# Homo sapiens FGL2 (Fibroleukin)

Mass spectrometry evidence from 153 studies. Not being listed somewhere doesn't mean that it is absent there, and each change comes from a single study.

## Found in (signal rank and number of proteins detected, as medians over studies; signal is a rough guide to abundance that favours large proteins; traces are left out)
  thoracic aorta: #650 of 6800 (1 study)
  right atrial appendage: #500 of 3900 (1 study)
  dermis: #240 of 810 (1 study)
  amniotic fluid: #420 of 1800 (1 study)
  MRC-5 cells: #840 of 5900 (1 study)
  synovial membrane: #960 of 7000 (1 study)
  nasal mucosa: #760 of 4000 (1 study)
  midbrain organoids: #1100 of 6300 (1 study)
  iPSC-derived microglia: #940 of 4500 (2 studies, 920 to 960)
  urine: #590 of 1700 (8 studies, middle half 530 to 690)
  meninges: #840 of 3100 (1 study)
  temporal artery: #980 of 4200 (1 study)
  MRC-5 cells (Homo sapiens with Simian adenovirus Y25 with Severe acute respiratory syndrome coronavirus 2): #1200 of 5900 (1 study)
  urinary bladder: #1100 of 4600 (1 study)
  pleura: #1200 of 5500 (1 study)
  blood serum: #600 of 1300 (1 study)
  cerebrospinal fluid: #580 of 1200 (9 studies, middle half 480 to 730)
  femoral artery: #1100 of 3600 (1 study)
  cultured adipocytes: #1500 of 6000 (1 study)
  pancreatic tumor: #1800 of 8200 (2 studies, 1400 to 2100)
  blood neutrophils: #1200 of 3800 (9 studies, middle half 760 to 1600)
  occipital artery: #1300 of 4200 (1 study)
  aortic valve: #1300 of 3800 (1 study)
  carotid atherosclerotic plaque: #1200 of 3000 (2 studies, 1100 to 1400)
  lymph node perfusate: #850 of 1500 (1 study)
  neutrophils: #1200 of 3100 (4 studies, 450 to 1600)
  mitral valve: #1200 of 3000 (1 study)
  bronchoalveolar lavage fluid: #1300 of 3300 (2 studies, 910 to 1700)
  skin: #1600 of 4500 (4 studies, 590 to 2700)
  colorectal tumor: #2400 of 10000 (1 study)
  metastatic pancreatic ductal adenocarcinoma tumor: #2000 of 7000 (1 study)
  monocyte-derived macrophages: #1900 of 5000 (4 studies, 1400 to 3900)
  colon: #1800 of 4800 (3 studies, 1700 to 2600)
  right atrium: #2000 of 5200 (2 studies, 1800 to 2100)
  pancreatic neuroendocrine neoplasm: #2300 of 7000 (1 study)
  carotid artery: #1300 of 2200 (1 study)
  lung: #2600 of 8800 (3 studies, 2600 to 4300)
  lung tumor: #2400 of 6800 (2 studies, 940 to 3800)
  infrarenal aorta: #1400 of 2300 (1 study)
  intestine: #1400 of 2200 (1 study)
  microglia: #2700 of 7200 (1 study)
  muscle-tendon tissue: #1800 of 3000 (1 study)
  spleen: #1900 of 3200 (1 study)
  anus: #1700 of 2600 (1 study)
  intermediate monocytes: #2100 of 4100 (1 study)
  peripheral blood mononuclear cells: #2700 of 6300 (3 studies, 2300 to 2800)
  breast: #2700 of 5900 (3 studies, 830 to 2700)
  ileum: #2100 of 3500 (1 study)
  interventricular septum: #2700 of 5400 (1 study)
  monocytes: #2000 of 3200 (1 study)
  rectal cancer: #2400 of 4000 (1 study)
  liver metastasis: #3200 of 7000 (1 study)
  left atrium: #2800 of 5300 (1 study)
  craniopharyngioma: #2800 of 5300 (1 study)
  ovarian tumor: #3200 of 6400 (1 study)
  colon mucosa: #2800 of 4900 (1 study)
  head and neck squamous cell carcinoma tumor: #3900 of 9200 (1 study)
  thyroid gland: #2600 of 4000 (1 study)
  skull: #3000 of 5100 (1 study)
  skin fibroblasts: #2600 of 3800 (1 study)
  coronary artery smooth muscle cells: #2600 of 3800 (1 study)
  bile duct: #2900 of 4600 (1 study)
  liver: #3200 of 5400 (6 studies, 2100 to 3900)
  pelvis: #3300 of 5400 (1 study)
  kidney tubulointerstitium: #3700 of 6800 (1 study)
  kidney: #3700 of 6400 (1 study)
  left ventricle: #3300 of 5000 (1 study)
  pancreatic stroma: #3500 of 5300 (1 study)
  breast tumor: #3900 of 6700 (1 study)
  CD4+CCR6+ T cells: #3400 of 5000 (1 study)
  vertebra: #3700 of 5700 (1 study)
  peripheral blood leukemia cells: #3700 of 5500 (1 study)
  liver spheroids: #4000 of 5900 (1 study)
  jejunal mucosa: #4200 of 6400 (1 study)
  colon organoids: #4500 of 7400 (1 study)
  adrenal gland: #4200 of 6300 (1 study)
  SW620 cells: #4700 of 7200 (1 study)
  melanoma: #4800 of 7300 (1 study)

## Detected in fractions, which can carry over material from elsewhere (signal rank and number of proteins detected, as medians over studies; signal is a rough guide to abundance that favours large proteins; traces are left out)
  lung fibroblasts, extracellular matrix: #120 of 850 (1 study)
  blood plasma, perchloric acid-soluble fraction: #110 of 660 (1 study)
  neutrophils, neutrophil extracellular traps: #150 of 640 (1 study)
  blood plasma, depleted of abundant proteins: #320 of 1600 (3 studies, 100 to 560)
  aortic valve, core matrisome extract: #220 of 740 (1 study)
  engineered vascular tissue, ECM-enriched extract (guanidine): #790 of 7800 (1 study)
  aorta, anion exchange late peak: #360 of 1700 (1 study)
  aorta, heparin cation exchange peak: #390 of 1900 (1 study)
  urine, extracellular vesicles: #430 of 2200 (4 studies, 210 to 580)
  blood serum, depleted of abundant proteins: #360 of 1200 (1 study)
  ASC52telo cells, extracellular vesicles: #960 of 3700 (1 study)

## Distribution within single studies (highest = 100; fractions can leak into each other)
  Kupffer cells 100, hepatic stellate cells 9
  fractions of aorta: heparin cation exchange peak 100, anion exchange late peak 72, whole extract 43

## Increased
  term vs second trimester gestation [extracellular vesicles isolated from human amniotic fluid]: 3.7x (n=6)
  osteogenic induction for 14 days vs growth medium (day 0), mock control cells [human ASC/TERT1 adipose-derived mesenchymal stem cells carrying an empty vector]: quantified only in mock day 14 (n=3)
  SARS-CoV-2 infection vs mock [primary human brain astrocytes cultured from healthy cortical tissue]: 1.4x (n=3)
  4 months after COVID-19 vs acute phase [serum from human adults depleted of abundant proteins]: 1.5x (n=16)
  ulcer edge vs paired non-involved tissue [ileal biopsies from patients with Crohn's disease]: 2x (n=8)
  day 8 vs day 0 of neuronal induction, 3D culture [human ReNcell neural stem cells differentiated into neurons]: 5.5x (n=2)
  day 18 vs day 0 of neuronal induction, 3D culture [human ReNcell neural stem cells differentiated into neurons]: 3.3x (n=2)
  periprosthetic joint infection vs non-infectious arthroplasty failure [sonicate fluid from arthroplasty components removed at revision surgery from people]: 3.2x (n=24)
  reconditioning with whole blood vs decellularized [tissue-engineered human veins]: 1.6x (n=15)
  aging vs control [human WI-38 fibroblast cells]: 4.3x

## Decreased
  adrenocortical tumour vs normal adrenal tissue [adrenal gland tissue from children]: 1.9x (n=32)
  leukocyte adhesion deficiency vs healthy [purified blood neutrophil granulocytes from humans]: 3.3x (n=3)
  triple-negative breast tumor vs matched adjacent non-tumor tissue [surgically resected breast tissue from patients with triple-negative breast cancer]: 1.5x (n=9)
  development group (neonates and infants) vs children and adults [brain microvessels isolated from post-mortem human cortex]: 5.2x (n=10)
  colon tumour vs non-tumour mucosa [extracellular vesicles isolated from the interstitium of human colon tissue]: 1.9x (n=10)
  iPSC 201B7 vs parental dermal fibroblasts [human induced pluripotent stem cells 201B7 vs human dermal fibroblasts HDF1388 in culture]: quantified only in Fibroblasts (n=3)
  aneurysm tissue without thrombus vs control aorta [infrarenal abdominal aorta tissue from human adults]: 2.7x (n=5)
  IFNγ plus LPS vs IL-4 (48 h) [macrophages differentiated from human induced pluripotent stem cells]: quantified only in M2 IL-4 (n=3)
  hepatocellular carcinoma tumor vs adjacent non-tumorous liver [immune cell-depleted cell pellets (tumor, hepatocyte and stromal cells) from liver tissue of patients with hepatocellular carcinoma]: 2.5x (n=29)
  LPS (4 h) vs untreated [human monocyte-derived dendritic cells differentiated in culture from blood monocytes]: 1.9x (n=5)
  M1 polarization (LPS + IFN-gamma) vs M2 polarization (IL-4 + IL-13) [in vitro polarized macrophages derived from blood monocytes of healthy donors]: 9.3x (n=3)
  day 18 vs day 0 of neuronal induction, 2D culture [human ReNcell neural stem cells differentiated into neurons]: 3.5x (n=2)
  recipients 4 weeks after transplantation vs donors before transplantation [urine of people in living kidney transplantation]: 1.5x (n=23)

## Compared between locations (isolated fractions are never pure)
  heparin cation exchange peak vs protein extract [guanidine-HCl extracts of thoracic aortic aneurysm tissue from patients]: 2.1x higher (n=4)
  EV-rich SEC fraction vs bulk protein SEC fraction [Homo sapiens ascites]: 19x higher (n=12)
  extracellular vesicles vs input CSF [Homo sapiens cerebrospinal fluid]: 2.2x higher (n=2, technical repeats)
  exomeres vs extracellular vesicle pellet, 2D culture [conditioned medium of human DiFi colorectal cancer cells]: 9.2x lower (n=3)
  supermeres vs extracellular vesicle pellet, 2D culture [conditioned medium of human DiFi colorectal cancer cells]: quantified only in EV pellet 2D (n=3)

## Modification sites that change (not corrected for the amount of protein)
  T358 phosphorylation (Q14314): 30 min anti-IgM stimulation vs unstimulated, both with DMSO solvent [human BL-2 Burkitt lymphoma cells]: 2.9x lower (n=2)